**Protein abundance in Saccharomyces cerevisiae cells in early S-phase after alpha-factor release [1-456 of 3198]**

Haploid W303 baker's yeast cells were arrested in G1 with the mating pheromone alpha factor, then washed and released into fresh glucose-rich medium. They were harvested 30 minutes after release, when DNA replication has just begun, and whole-cell protein was measured with isobaric tags.

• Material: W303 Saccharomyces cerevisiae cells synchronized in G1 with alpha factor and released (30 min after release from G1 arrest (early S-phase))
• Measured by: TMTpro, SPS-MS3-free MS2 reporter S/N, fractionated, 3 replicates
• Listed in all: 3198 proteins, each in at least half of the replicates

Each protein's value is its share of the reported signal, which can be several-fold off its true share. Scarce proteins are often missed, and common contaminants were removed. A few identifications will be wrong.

1. TDH2 Glyceraldehyde-3-phosphate dehydrogenase 2 — 0.92%
2. RPL8B Large ribosomal subunit protein eL8B — 0.74%
3. RPL2B Large ribosomal subunit protein uL2B — 0.72%
4. STM1 Suppressor protein STM1 — 0.67%
5. TEF1 Elongation factor 1-alpha — 0.58%
6. RPS19A Small ribosomal subunit protein eS19A — 0.54%
7. CDC19 Pyruvate kinase 1 — 0.54%
8. ENO2 Enolase 2 — 0.52%
9. RPS17A Small ribosomal subunit protein eS17A — 0.5%
10. RPS9A Small ribosomal subunit protein uS4A — 0.48%
11. PGK1 Phosphoglycerate kinase — 0.46%
12. RPL13A Large ribosomal subunit protein eL13A — 0.45%
13. RPL6A Large ribosomal subunit protein eL6A — 0.45%
14. GPM1 Phosphoglycerate mutase 1 — 0.45%
15. ADK1 Adenylate kinase — 0.45%
16. RPL10 Large ribosomal subunit protein uL16 — 0.45%
17. RPL3 Large ribosomal subunit protein uL3 — 0.44%
18. RPL4A Large ribosomal subunit protein uL4A — 0.44%
19. RPL36A Large ribosomal subunit protein eL36A — 0.43%
20. TIF3 Eukaryotic translation initiation factor 4B — 0.43%
21. ZEO1 Protein ZEO1 — 0.42%
22. RPS20 Small ribosomal subunit protein uS10 — 0.42%
23. EFT1 Elongation factor 2 — 0.42%
24. RPL12B Large ribosomal subunit protein uL11B — 0.42%
25. RPL32 Large ribosomal subunit protein eL32 — 0.41%
26. RPS24B Small ribosomal subunit protein eS24B — 0.41%
27. YRA1 RNA annealing protein YRA1 — 0.4%
28. STI1 Heat shock protein STI1 — 0.4%
29. RPS7A Small ribosomal subunit protein eS7A — 0.4%
30. RPL26A Large ribosomal subunit protein uL24A — 0.39%
31. SOD1 Superoxide dismutase [Cu-Zn] — 0.39%
32. RPL24B Large ribosomal subunit protein eL24B — 0.38%
33. RPS1B Small ribosomal subunit protein eS1B — 0.38%
34. RPS2 Small ribosomal subunit protein uS5 — 0.37%
35. PAB1 Polyadenylate-binding protein, cytoplasmic and nuclear — 0.36%
36. RPL16A Large ribosomal subunit protein uL13A — 0.36%
37. RPS16A Small ribosomal subunit protein uS9A — 0.36%
38. RPS11B Small ribosomal subunit protein uS17B — 0.35%
39. RPS25A Small ribosomal subunit protein eS25A — 0.35%
40. RPL19A Large ribosomal subunit protein eL19A — 0.34%
41. SSB1 Ribosome-associated molecular chaperone SSB1 — 0.34%
42. PDC1 Pyruvate decarboxylase isozyme 1 — 0.34%
43. SSA4 Heat shock protein SSA4 — 0.33%
44. HYP2 Eukaryotic translation initiation factor 5A-1 — 0.33%
45. HTB1 Histone H2B.1 — 0.33%
46. RPL23A Large ribosomal subunit protein uL14A — 0.32%
47. RPS28A Small ribosomal subunit protein eS28A — 0.32%
48. BFR1 Nuclear segregation protein BFR1 — 0.32%
49. RPL35B Large ribosomal subunit protein uL29B — 0.31%
50. RPL18A Large ribosomal subunit protein eL18A — 0.31%
51. SSA2 Heat shock protein SSA2 — 0.31%
52. EGD2 Nascent polypeptide-associated complex subunit alpha — 0.31%
53. CYC1 Cytochrome c isoform 1 — 0.3%
54. RPS6B Small ribosomal subunit protein eS6B — 0.3%
55. NOP1 rRNA 2'-O-methyltransferase fibrillarin — 0.3%
56. RPS21A Small ribosomal subunit protein eS21A — 0.3%
57. RPL17B Large ribosomal subunit protein uL22B — 0.3%
58. TY1A-LR1 Transposon Ty1-LR1 Gag polyprotein — 0.3%
59. RPL25 Large ribosomal subunit protein uL23 — 0.3%
60. RPS4B Small ribosomal subunit protein eS4B — 0.29%
61. ATP7 ATP synthase subunit d, mitochondrial — 0.29%
62. ACB1 Acyl-CoA-binding protein — 0.29%
63. RPL34A Large ribosomal subunit protein eL34A — 0.29%
64. RPS13 Small ribosomal subunit protein uS15 — 0.29%
65. ACO1 Aconitate hydratase, mitochondrial — 0.28%
66. MBF1 Multiprotein-bridging factor 1 — 0.28%
67. TMA7 Translation machinery-associated protein 7 — 0.28%
68. RPS15 Small ribosomal subunit protein uS19 — 0.28%
69. RPS3 Small ribosomal subunit protein uS3 — 0.27%
70. POR1 Non-selective voltage-gated ion channel 1 — 0.27%
71. RPL14A Large ribosomal subunit protein eL14A — 0.27%
72. EFB1 Elongation factor 1-beta — 0.26%
73. RPL16B Large ribosomal subunit protein uL13B — 0.26%
74. CLC1 Clathrin light chain — 0.26%
75. EGD1 Nascent polypeptide-associated complex subunit beta-1 — 0.26%
76. HSP60 Heat shock protein 60, mitochondrial — 0.26%
77. RPS14B Small ribosomal subunit protein uS11B — 0.26%
78. RPL21B Large ribosomal subunit protein eL21B — 0.26%
79. CPR1 Peptidyl-prolyl cis-trans isomerase — 0.25%
80. NUP1 Nucleoporin NUP1 — 0.25%
81. HCR1 Eukaryotic translation initiation factor 3 subunit J — 0.25%
82. NOP10 H/ACA ribonucleoprotein complex subunit NOP10 — 0.25%
83. HSP10 10 kDa heat shock protein, mitochondrial — 0.25%
84. RPL15A Large ribosomal subunit protein eL15A — 0.25%
85. RPS27B Small ribosomal subunit protein eS27B — 0.24%
86. CYS4 Cystathionine beta-synthase — 0.24%
87. SGT2 Small glutamine-rich tetratricopeptide repeat-containing protein 2 — 0.24%
88. MLC1 Myosin light chain 1 — 0.24%
89. SSC1 Import motor subunit, mitochondrial — 0.23%
90. ADH1 Alcohol dehydrogenase 1 — 0.23%
91. YGR130C Uncharacterized protein YGR130C — 0.23%
92. FBA1 Fructose-bisphosphate aldolase — 0.23%
93. RPL33B Large ribosomal subunit protein eL33B — 0.23%
94. RPL9A Large ribosomal subunit protein uL6A — 0.23%
95. RPS18B Small ribosomal subunit protein uS13B — 0.23%
96. RPL31B Large ribosomal subunit protein eL31B — 0.23%
97. TPM1 Tropomyosin-1 — 0.22%
98. ABP1 Actin-binding protein — 0.22%
99. ACT1 Actin — 0.22%
100. TPI1 Triosephosphate isomerase — 0.22%
101. HSP12 12 kDa heat shock protein — 0.22%
102. RPL27B Large ribosomal subunit protein eL27B — 0.22%
103. RPS23A Small ribosomal subunit protein uS12A — 0.22%
104. SSE1 Heat shock protein homolog SSE1 — 0.21%
105. ARC1 tRNA-aminoacylation cofactor ARC1 — 0.21%
106. VMA10 V-type proton ATPase subunit G — 0.21%
107. EIS1 Eisosome protein 1 — 0.21%
108. RPL7B Large ribosomal subunit protein uL30B — 0.21%
109. ILV2 Acetolactate synthase catalytic subunit, mitochondrial — 0.21%
110. HSC82 ATP-dependent molecular chaperone HSC82 — 0.2%
111. SIS1 Protein SIS1 — 0.2%
112. RPL20A Large ribosomal subunit protein eL20A — 0.2%
113. ALD6 Magnesium-activated aldehyde dehydrogenase, cytosolic — 0.2%
114. SSZ1 Ribosome-associated complex subunit SSZ1 — 0.19%
115. RPL38 Large ribosomal subunit protein eL38 — 0.19%
116. ATP5 ATP synthase subunit 5, mitochondrial — 0.19%
117. RPL11B Large ribosomal subunit protein uL5B — 0.19%
118. PRB1 Cerevisin — 0.19%
119. DEF1 RNA polymerase II degradation factor 1 — 0.19%
120. RPL28 Large ribosomal subunit protein uL15 — 0.19%
121. DSK2 Ubiquitin domain-containing protein DSK2 — 0.18%
122. ATP1 ATP synthase subunit alpha, mitochondrial — 0.18%
123. RPS30A Small ribosomal subunit protein eS30A — 0.18%
124. SBP1 Single-stranded nucleic acid-binding protein — 0.18%
125. HTA2 Histone H2A.2 — 0.18%
126. MDH1 Malate dehydrogenase, mitochondrial — 0.18%
127. ABF2 ARS-binding factor 2, mitochondrial — 0.17%
128. HHT1 Histone H3 — 0.17%
129. RPP2B Large ribosomal subunit protein P2B — 0.17%
130. NET1 Nucleolar protein NET1 — 0.17%
131. FPR1 FK506-binding protein 1 — 0.17%
132. MCR1 NADH-cytochrome b5 reductase 2 — 0.17%
133. TKL1 Transketolase 1 — 0.17%
134. TRX2 Thioredoxin-2 — 0.16%
135. SHM1 Serine hydroxymethyltransferase, mitochondrial — 0.16%
136. TMA19 Translationally-controlled tumor protein homolog — 0.16%
137. TDH1 Glyceraldehyde-3-phosphate dehydrogenase 1 — 0.16%
138. SEG1 Eisosome protein SEG1 — 0.16%
139. RPS7B Small ribosomal subunit protein eS7B — 0.16%
140. RPP0 Large ribosomal subunit protein uL10 — 0.16%
141. YEF3 Elongation factor 3A — 0.16%
142. BMH1 Protein BMH1 — 0.16%
143. TIF1 ATP-dependent RNA helicase eIF4A — 0.16%
144. RPS22A Small ribosomal subunit protein uS8A — 0.16%
145. ILV3 Dihydroxy-acid dehydratase, mitochondrial — 0.16%
146. ECM1 Shuttling pre-60S factor ECM1 — 0.16%
147. CPR3 Peptidyl-prolyl cis-trans isomerase C, mitochondrial — 0.16%
148. MNP1 Large ribosomal subunit protein bL12m — 0.15%
149. CUE5 Ubiquitin-binding protein CUE5 — 0.15%
150. IPP1 Inorganic pyrophosphatase — 0.15%
151. RPL1B Large ribosomal subunit protein uL1B — 0.15%
152. VMA1 V-type proton ATPase catalytic subunit A — 0.15%
153. PSA1 Mannose-1-phosphate guanyltransferase — 0.15%
154. NUP60 Nucleoporin NUP60 — 0.15%
155. ARO4 Phospho-2-dehydro-3-deoxyheptonate aldolase, tyrosine-inhibited — 0.15%
156. APE3 Aminopeptidase Y — 0.15%
157. NHP2 H/ACA ribonucleoprotein complex subunit NHP2 — 0.15%
158. RPS26A Small ribosomal subunit protein eS26A — 0.15%
159. SAM2 S-adenosylmethionine synthase 2 — 0.14%
160. EAP1 Protein EAP1 — 0.14%
161. ATP3 ATP synthase subunit gamma, mitochondrial — 0.14%
162. ASC1 Small ribosomal subunit protein RACK1 — 0.14%
163. RPS8A Small ribosomal subunit protein eS8A — 0.14%
164. FAS2 Fatty acid synthase subunit alpha — 0.14%
165. FAS1 Fatty acid synthase subunit beta — 0.14%
166. HHO1 Histone H1 — 0.14%
167. GUK1 Guanylate kinase — 0.14%
168. GLO3 ADP-ribosylation factor GTPase-activating protein GLO3 — 0.13%
169. MMF1 Protein MMF1, mitochondrial — 0.13%
170. AIM21 Altered inheritance of mitochondria protein 21 — 0.13%
171. ZUO1 Zuotin — 0.13%
172. RPS10A Small ribosomal subunit protein eS10A — 0.13%
173. YDJ1 Mitochondrial protein import protein MAS5 — 0.13%
174. HEF3 Elongation factor 3B — 0.13%
175. NPL3 Serine/arginine (SR)-type shuttling mRNA binding protein NPL3 — 0.13%
176. THO1 Protein THO1 — 0.13%
177. VRP1 Verprolin — 0.13%
178. COX6 Cytochrome c oxidase subunit 6, mitochondrial — 0.13%
179. MGE1 GrpE protein homolog, mitochondrial — 0.13%
180. EBP2 rRNA-processing protein EBP2 — 0.13%
181. KAR2 Endoplasmic reticulum chaperone BiP — 0.13%
182. ARG7 Arginine biosynthesis bifunctional protein ArgJ, mitochondrial — 0.13%
183. DID2 Vacuolar protein-sorting-associated protein 46 — 0.13%
184. ERG13 Hydroxymethylglutaryl-CoA synthase — 0.13%
185. SHP1 UBX domain-containing protein 1 — 0.13%
186. RPL30 Large ribosomal subunit protein eL30 — 0.13%
187. LAT1 Dihydrolipoyllysine-residue acetyltransferase component of pyruvate dehydrogenase complex, mitochondrial — 0.13%
188. GAS1 1,3-beta-glucanosyltransferase GAS1 — 0.13%
189. RPL37B Large ribosomal subunit protein eL37B — 0.13%
190. RPS5 Small ribosomal subunit protein uS7 — 0.13%
191. ENO1 Enolase 1 — 0.12%
192. NOP16 Nucleolar protein 16 — 0.12%
193. NHP6B Non-histone chromosomal protein 6B — 0.12%
194. ERG10 Acetyl-CoA acetyltransferase — 0.12%
195. RPL24A Large ribosomal subunit protein eL24A — 0.12%
196. IMD2 Inosine-5'-monophosphate dehydrogenase 2 — 0.12%
197. MRPL1 Large ribosomal subunit protein uL1m — 0.12%
198. HHF1 Histone H4 — 0.12%
199. ALB1 Ribosome biogenesis protein ALB1 — 0.12%
200. ILV5 Ketol-acid reductoisomerase, mitochondrial — 0.12%
201. INH1 F(1)-ATPase inhibitor IF(1), mitochondrial — 0.12%
202. AIM41 Altered inheritance of mitochondria protein 41, mitochondrial — 0.12%
203. GND1 6-phosphogluconate dehydrogenase, decarboxylating 1 — 0.12%
204. BGL2 Glucan 1,3-beta-glucosidase — 0.12%
205. SMT3 Ubiquitin-like protein SMT3 — 0.12%
206. MRPL10 Large ribosomal subunit protein uL15m — 0.12%
207. ADH3 Alcohol dehydrogenase 3, mitochondrial — 0.12%
208. ADH2 Alcohol dehydrogenase 2 — 0.12%
209. QCR2 Cytochrome b-c1 complex subunit 2, mitochondrial — 0.12%
210. PHO12 Acid phosphatase PHO12 — 0.12%
211. NUP116 Nucleoporin NUP116/NSP116 — 0.12%
212. RPP2A Large ribosomal subunit protein P2A — 0.12%
213. RPA34 DNA-directed RNA polymerase I subunit RPA34 — 0.12%
214. PDI1 Protein disulfide-isomerase — 0.12%
215. LPD1 Dihydrolipoyl dehydrogenase, mitochondrial — 0.11%
216. SLX9 Ribosome biogenesis protein SLX9 — 0.11%
217. SCP160 Protein SCP160 — 0.11%
218. TMA46 Translation machinery-associated protein 46 — 0.11%
219. YHB1 Flavohemoprotein — 0.11%
220. RPL43B Large ribosomal subunit protein eL43B — 0.11%
221. RPL36B Large ribosomal subunit protein eL36B — 0.11%
222. SNF7 Vacuolar-sorting protein SNF7 — 0.11%
223. PDX1 Pyruvate dehydrogenase complex protein X component, mitochondrial — 0.11%
224. TDH3 Glyceraldehyde-3-phosphate dehydrogenase 3 — 0.11%
225. RPL5 Large ribosomal subunit protein uL18 — 0.11%
226. CDS1 Phosphatidate cytidylyltransferase — 0.11%
227. ECM33 Cell wall protein ECM33 — 0.11%
228. PMA1 Plasma membrane ATPase 1 — 0.11%
229. SSE2 Heat shock protein homolog SSE2 — 0.11%
230. VMA4 V-type proton ATPase subunit E — 0.11%
231. NOP4 Nucleolar protein 4 — 0.11%
232. GPP1 Glycerol-1-phosphate phosphohydrolase 1 — 0.11%
233. GVP36 Protein GVP36 — 0.11%
234. NSR1 Nuclear localization sequence-binding protein — 0.11%
235. COF1 Cofilin — 0.11%
236. RBL2 Tubulin-specific chaperone A — 0.11%
237. YMR074C Uncharacterized protein YMR074C — 0.11%
238. URA2 Multifunctional protein URA2 — 0.11%
239. SNU13 13 kDa ribonucleoprotein-associated protein — 0.11%
240. CYS3 Cystathionine gamma-lyase — 0.11%
241. MRPL19 Large ribosomal subunit protein uL11m — 0.11%
242. QCR7 Cytochrome b-c1 complex subunit 7, mitochondrial — 0.11%
243. APA1 Protein APA1 — 0.1%
244. RPL22A Large ribosomal subunit protein eL22A — 0.1%
245. IDH1 Isocitrate dehydrogenase [NAD] subunit 1, mitochondrial — 0.1%
246. VMA2 V-type proton ATPase subunit B — 0.1%
247. LEU1 3-isopropylmalate dehydratase — 0.1%
248. TIM13 Mitochondrial import inner membrane translocase subunit TIM13 — 0.1%
249. CPR5 Peptidyl-prolyl cis-trans isomerase D — 0.1%
250. HSP26 Heat shock protein 26 — 0.1%
251. RSM28 Small ribosomal subunit protein mS46 — 0.1%
252. PAN1 Actin cytoskeleton-regulatory complex protein PAN1 — 0.1%
253. TY2B-LR1 Transposon Ty2-LR1 Gag-Pol polyprotein — 0.1%
254. PBP4 Protein PBP4 — 0.1%
255. NOP13 Nucleolar protein 13 — 0.1%
256. RDL2 Thiosulfate sulfurtransferase RDL2, mitochondrial — 0.1%
257. EDE1 EH domain-containing and endocytosis protein 1 — 0.1%
258. CBP6 Cytochrome B pre-mRNA-processing protein 6 — 0.1%
259. SAH1 Adenosylhomocysteinase — 0.1%
260. TPM2 Tropomyosin-2 — 0.1%
261. PET10 Protein PET10 — 0.099%
262. FSH1 Family of serine hydrolases 1 — 0.099%
263. AHP1 Peroxiredoxin AHP1 — 0.098%
264. RPL39 Large ribosomal subunit protein eL39 — 0.097%
265. SUI3 Eukaryotic translation initiation factor 2 subunit beta — 0.096%
266. PBI2 Protease B inhibitor 2 — 0.095%
267. YAR1 Ankyrin repeat-containing protein YAR1 — 0.095%
268. CPR6 Peptidyl-prolyl cis-trans isomerase CPR6 — 0.095%
269. DST1 Transcription elongation factor S-II — 0.094%
270. RPL37A Large ribosomal subunit protein eL37A — 0.094%
271. TIF4631 Eukaryotic initiation factor 4F subunit p150 — 0.094%
272. PFK1 ATP-dependent 6-phosphofructokinase subunit alpha — 0.094%
273. HRP1 Nuclear polyadenylated RNA-binding protein 4 — 0.094%
274. OYE2 NADPH dehydrogenase 2 — 0.093%
275. PGI1 Glucose-6-phosphate isomerase — 0.093%
276. GLC8 Protein GLC8 — 0.093%
277. COX13 Cytochrome c oxidase subunit 13, mitochondrial — 0.092%
278. TEF4 Elongation factor 1-gamma 2 — 0.092%
279. MIA40 Mitochondrial intermembrane space import and assembly protein 40 — 0.092%
280. ATP2 ATP synthase subunit beta, mitochondrial — 0.092%
281. BCY1 cAMP-dependent protein kinase regulatory subunit — 0.091%
282. RPL8A Large ribosomal subunit protein eL8A — 0.091%
283. LSO2 Protein LSO2 — 0.09%
284. ATP18 ATP synthase subunit J, mitochondrial — 0.09%
285. GIM4 Prefoldin subunit 2 — 0.09%
286. VAS1 Valine--tRNA ligase, mitochondrial — 0.09%
287. SEC65 Signal recognition particle subunit SEC65 — 0.089%
288. YLR257W Uncharacterized protein YLR257W — 0.089%
289. DBP2 ATP-dependent RNA helicase DBP2 — 0.089%
290. GCS1 ADP-ribosylation factor GTPase-activating protein GCS1 — 0.089%
291. ESS1 Peptidyl-prolyl cis-trans isomerase ESS1 — 0.088%
292. RPL42A Large ribosomal subunit protein eL42A — 0.088%
293. IES6 Chromatin-remodeling complex subunit IES6 — 0.088%
294. PBP1 PAB1-binding protein 1 — 0.088%
295. MET6 5-methyltetrahydropteroyltriglutamate--homocysteine methyltransferase — 0.088%
296. IMG2 Large ribosomal subunit protein mL49 — 0.087%
297. RRS1 Regulator of ribosome biosynthesis — 0.087%
298. PAL1 Protein PAL1 — 0.087%
299. LSP1 Sphingolipid long chain base-responsive protein LSP1 — 0.086%
300. GUS1 Glutamate--tRNA ligase, cytoplasmic — 0.086%
301. ACC1 Acetyl-CoA carboxylase — 0.085%
302. SCD6 Protein SCD6 — 0.085%
303. COX5A Cytochrome c oxidase subunit 5A, mitochondrial — 0.085%
304. BAT1 Branched-chain-amino-acid aminotransferase, mitochondrial — 0.085%
305. MDJ1 DnaJ homolog 1, mitochondrial — 0.084%
306. DUG1 Cys-Gly metallodipeptidase DUG1 — 0.084%
307. BSP1 F-actin capping regulator BSP1 — 0.084%
308. PLB1 Lysophospholipase 1 — 0.083%
309. TAF12 SAGA complex/transcription factor TFIID complex subunit TAF12 — 0.082%
310. PFK2 ATP-dependent 6-phosphofructokinase subunit beta — 0.082%
311. RSM19 Small ribosomal subunit protein uS19m — 0.082%
312. GRS1 Glycine--tRNA ligase 1, mitochondrial — 0.082%
313. IGO1 mRNA stability protein IGO1 — 0.082%
314. TAL1 Transaldolase — 0.082%
315. ALA1 Alanine--tRNA ligase, mitochondrial — 0.082%
316. YGP1 Protein YGP1 — 0.081%
317. LOC1 60S ribosomal subunit assembly/export protein LOC1 — 0.081%
318. GRX2 Glutaredoxin-2 — 0.081%
319. RTN1 Reticulon-like protein 1 — 0.081%
320. MRP21 Small ribosomal subunit protein bS21m — 0.081%
321. SUB1 RNA polymerase II transcriptional coactivator SUB1 — 0.081%
322. CHZ1 Histone H2A.Z-specific chaperone CHZ1 — 0.08%
323. PDC5 Pyruvate decarboxylase isozyme 2 — 0.08%
324. TAF4 Transcription initiation factor TFIID subunit 4 — 0.08%
325. TRX3 Thioredoxin-3, mitochondrial — 0.079%
326. YRB1 Ran-specific GTPase-activating protein 1 — 0.079%
327. COX4 Cytochrome c oxidase subunit 4, mitochondrial — 0.079%
328. PIL1 Sphingolipid long chain base-responsive protein PIL1 — 0.079%
329. PIN3 [PSI+] inducibility protein 3 — 0.078%
330. CDC60 Leucine--tRNA ligase, cytoplasmic — 0.078%
331. ADO1 Adenosine kinase — 0.078%
332. SEC9 Protein transport protein SEC9 — 0.077%
333. WTM1 Transcriptional modulator WTM1 — 0.077%
334. BUD21 U3 small nucleolar RNA-associated protein 16 — 0.077%
335. ESF2 Pre-rRNA-processing protein ESF2 — 0.076%
336. RPS12 Small ribosomal subunit protein eS12 — 0.076%
337. MRPL40 Large ribosomal subunit protein uL24m — 0.076%
338. RPS0B Small ribosomal subunit protein uS2B — 0.075%
339. ISD11 Protein ISD11 — 0.075%
340. SBA1 Co-chaperone protein SBA1 — 0.074%
341. NUP57 Nucleoporin NUP57 — 0.074%
342. SES1 Serine--tRNA ligase, cytoplasmic — 0.074%
343. TRR1 Thioredoxin reductase 1 — 0.073%
344. MSC3 Meiotic sister-chromatid recombination protein 3 — 0.073%
345. DPS1 Aspartate--tRNA ligase, cytoplasmic — 0.073%
346. RDL1 Thiosulfate:glutathione sulfurtransferase — 0.073%
347. HXK2 Hexokinase-2 — 0.073%
348. PST2 Protoplast secreted protein 2 — 0.073%
349. RIB3 3,4-dihydroxy-2-butanone 4-phosphate synthase — 0.073%
350. LEU4 2-isopropylmalate synthase — 0.073%
351. CYC7 Cytochrome c isoform 2 — 0.072%
352. RPL40A Ubiquitin-ribosomal protein eL40A fusion protein — 0.072%
353. BUD20 Bud site selection protein 20 — 0.072%
354. YSA1 ADP-ribose pyrophosphatase — 0.072%
355. CMD1 Calmodulin — 0.072%
356. RSM18 Small ribosomal subunit protein bS18m — 0.072%
357. TRX1 Thioredoxin-1 — 0.071%
358. ARO2 Chorismate synthase ARO2 — 0.071%
359. RPL6B Large ribosomal subunit protein eL6B — 0.071%
360. IGO2 mRNA stability protein IGO2 — 0.071%
361. YNL208W Uncharacterized protein YNL208W — 0.071%
362. MDG1 Signal transduction protein MDG1 — 0.071%
363. HSP150 Cell wall mannoprotein HSP150 — 0.071%
364. CIC1 Proteasome-interacting protein CIC1 — 0.07%
365. GAR1 H/ACA ribonucleoprotein complex subunit GAR1 — 0.07%
366. AIM3 Altered inheritance of mitochondria protein 3 — 0.07%
367. PRE5 Proteasome subunit alpha type-6 — 0.07%
368. RPT5 26S proteasome regulatory subunit 6A — 0.07%
369. SHM2 Serine hydroxymethyltransferase, cytosolic — 0.07%
370. GDH1 NADP-specific glutamate dehydrogenase 1 — 0.07%
371. BBC1 Myosin tail region-interacting protein MTI1 — 0.069%
372. PAM18 Mitochondrial import inner membrane translocase subunit TIM14 — 0.069%
373. HCH1 Hsp90 co-chaperone HCH1 — 0.069%
374. YMR31 Alpha-ketoglutarate dehydrogenase subunit 4, mitochondrial — 0.069%
375. GCY1 Glycerol 2-dehydrogenase (NADP(+)) — 0.068%
376. RRP14 Ribosomal RNA-processing protein 14 — 0.068%
377. GIM5 Prefoldin subunit 5 — 0.068%
378. YKE2 Prefoldin subunit 6 — 0.068%
379. TIM9 Mitochondrial import inner membrane translocase subunit TIM9 — 0.068%
380. TIF5 Eukaryotic translation initiation factor 5 — 0.068%
381. RPC37 DNA-directed RNA polymerase III subunit RPC5 — 0.067%
382. OLA1 Obg-like ATPase 1 — 0.067%
383. YNK1 Nucleoside diphosphate kinase — 0.067%
384. RPL31A Large ribosomal subunit protein eL31A — 0.067%
385. MRPL50 Large ribosomal subunit protein bL9m — 0.067%
386. DDR48 Stress protein DDR48 — 0.067%
387. NHP6A Non-histone chromosomal protein 6A — 0.067%
388. RPS26B Small ribosomal subunit protein eS26B — 0.066%
389. ATP16 ATP synthase subunit delta, mitochondrial — 0.066%
390. CRH1 Congo red hypersensitive protein 1 — 0.066%
391. CWC25 Pre-mRNA-splicing factor CWC25 — 0.065%
392. CIR1 Probable electron transfer flavoprotein subunit beta — 0.065%
393. RPG1 Eukaryotic translation initiation factor 3 subunit A — 0.065%
394. RPA43 DNA-directed RNA polymerase I subunit RPA43 — 0.065%
395. TGL1 Sterol esterase TGL1 — 0.065%
396. RSM7 Small ribosomal subunit protein uS7m — 0.064%
397. THR4 Threonine synthase — 0.064%
398. PAM16 Mitochondrial import inner membrane translocase subunit TIM16 — 0.064%
399. MRPL28 Large ribosomal subunit protein mL40 — 0.064%
400. HOM6 Homoserine dehydrogenase — 0.064%
401. PAR32 Protein PAR32 — 0.064%
402. SRP14 Signal recognition particle subunit SRP14 — 0.064%
403. IXR1 Intrastrand cross-link recognition protein — 0.064%
404. PMI40 Mannose-6-phosphate isomerase — 0.063%
405. TMA17 Translation machinery-associated protein 17 — 0.063%
406. DOT5 Peroxiredoxin DOT5 — 0.063%
407. YIL002W-A Uncharacterized protein YIL002W-A — 0.063%
408. MRPL27 Large ribosomal subunit protein mL41 — 0.063%
409. CRP1 Cruciform DNA-recognizing protein 1 — 0.062%
410. TRP5 Tryptophan synthase — 0.062%
411. CRN1 Coronin-like protein — 0.062%
412. BNI5 Bud neck protein 5 — 0.062%
413. PHO88 SRP-independent targeting protein 3 — 0.062%
414. GSP1 GTP-binding nuclear protein GSP1/CNR1 — 0.062%
415. HMO1 High mobility group protein 1 — 0.062%
416. ABF1 ARS-binding factor 1 — 0.061%
417. HTZ1 Histone H2A.Z — 0.061%
418. NOP6 Nucleolar protein 6 — 0.061%
419. BFR2 Protein BFR2 — 0.061%
420. SPN1 Transcription factor SPN1 — 0.061%
421. MRPL6 Large ribosomal subunit protein uL6m — 0.061%
422. RPL26B Large ribosomal subunit protein uL24B — 0.061%
423. ACS2 Acetyl-coenzyme A synthetase 2 — 0.061%
424. BNA1 3-hydroxyanthranilate 3,4-dioxygenase — 0.061%
425. GAS5 1,3-beta-glucanosyltransferase GAS5 — 0.061%
426. TAF10 SAGA complex/transcription factor TFIID complex subunit TAF10 — 0.061%
427. NOP12 Nucleolar protein 12 — 0.06%
428. NIP7 60S ribosome subunit biogenesis protein NIP7 — 0.06%
429. YGR126W Uncharacterized protein YGR126W — 0.06%
430. ERG6 Sterol 24-C-methyltransferase ERG6 — 0.06%
431. PAI3 Protease A inhibitor 3 — 0.06%
432. ASN1 Asparagine synthetase [glutamine-hydrolyzing] 1 — 0.06%
433. FUM1 Fumarate hydratase, mitochondrial — 0.06%
434. BUR6 Negative cofactor 2 complex subunit alpha — 0.059%
435. PDA1 Pyruvate dehydrogenase E1 component subunit alpha, mitochondrial — 0.059%
436. IMD4 Inosine-5'-monophosphate dehydrogenase 4 — 0.059%
437. NUP100 Nucleoporin NUP100/NSP100 — 0.059%
438. RTC3 Restriction of telomere capping protein 3 — 0.058%
439. YBL028C UPF0642 protein YBL028C — 0.058%
440. YRB2 Ran-specific GTPase-activating protein 2 — 0.058%
441. GCD11 Eukaryotic translation initiation factor 2 subunit gamma — 0.058%
442. ALD4 Potassium-activated aldehyde dehydrogenase, mitochondrial — 0.058%
443. IMD3 Inosine-5'-monophosphate dehydrogenase 3 — 0.058%
444. KRS1 Lysine--tRNA ligase, cytoplasmic — 0.058%
445. RCN2 Regulator of calcineurin 2 — 0.058%
446. FRS2 Phenylalanine--tRNA ligase alpha subunit — 0.057%
447. CDC33 Eukaryotic translation initiation factor 4E — 0.057%
448. SGN1 RNA-binding protein SGN1 — 0.057%
449. THS1 Threonine--tRNA ligase, cytoplasmic — 0.057%
450. PFD1 Prefoldin subunit 1 — 0.057%
451. GPP2 Glycerol-1-phosphate phosphohydrolase 2 — 0.056%
452. ATP20 ATP synthase subunit g, mitochondrial — 0.056%
453. HMF1 Protein HMF1 — 0.055%
454. LSC2 Succinate--CoA ligase [ADP-forming] subunit beta, mitochondrial — 0.055%
455. YNR034W-A Uncharacterized protein YNR034W-A — 0.055%
456. LIA1 Deoxyhypusine hydroxylase — 0.055%

Glycolytic enzymes (TDH2, CDC19, ENO2, PGK1, GPM1, PDC1), translation elongation factors and many cytoplasmic ribosomal proteins dominate the top, as expected for yeast fermenting glucose. Abundance here comes from summed reporter-ion signal, so proteins that yield many detectable peptides may rank somewhat higher than their true copy number.